== MTMR8 (Phosphatidylinositol-3,5-bisphosphate 3-phosphatase MTMR8) in Homo sapiens [Q96EF0] ==

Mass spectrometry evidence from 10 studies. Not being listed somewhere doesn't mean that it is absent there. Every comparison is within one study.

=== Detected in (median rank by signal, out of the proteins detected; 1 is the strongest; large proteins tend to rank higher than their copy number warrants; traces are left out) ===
- iPSC-derived dopaminergic neurons | #4800 of 8800 (1 study)
- OCI-Ly1 cells | #5000 of 7900 (1 study)
- retinal pigment epithelium | #4900 of 7100 (1 study)
- THP-1 macrophages (Homo sapiens with Vaccinia virus) | #5000 of 7200 (1 study)

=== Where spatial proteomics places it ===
- cytosol, including cytoskeleton (UniProt gives nucleus) | NCI-H322 cells

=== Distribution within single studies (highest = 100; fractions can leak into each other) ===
- KARPAS-45 cells 100, COG-LL-332h cells 85, MOLT-17 cells 67, REH cells 51, down to COG-LL-394h cells 5

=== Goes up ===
- differentiation for 10 days vs undifferentiated, wild type — human SH-SY5Y neuroblastoma cells — quantified only in WT differentiated 10 (n=3)

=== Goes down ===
- CB039 (24 h) vs DMSO — human HCT-116 colon cancer cells — 1.6× (n=4)
- day 14 of neuronal induction vs undifferentiated iPSCs — human iPSC-derived cells carrying doxycycline-inducible NGN2, cultured feeder-free — quantified only in iPSC (n=3)
- day 3 of neuronal differentiation vs undifferentiated iPSCs — human KOLF2.1J iPSCs differentiated into neurons in culture — 3.5× (n=5)
- day 7 of neuronal differentiation vs undifferentiated iPSCs — human KOLF2.1J iPSCs differentiated into neurons in culture — 1.9× (n=5)
- day 10 of neuronal differentiation vs undifferentiated iPSCs — human KOLF2.1J iPSCs differentiated into neurons in culture — 1.6× (n=5)
- day 14 of neuronal differentiation vs undifferentiated iPSCs — human KOLF2.1J iPSCs differentiated into neurons in culture — 2.1× (n=5)
- day 21 of neuronal differentiation vs undifferentiated iPSCs — human KOLF2.1J iPSCs differentiated into neurons in culture — 2.3× (n=5)
- 48 h after enzymatic dissociation vs undissociated monolayer — human induced pluripotent stem cell-derived retinal pigment epithelium monolayers — 1.5× (n=3)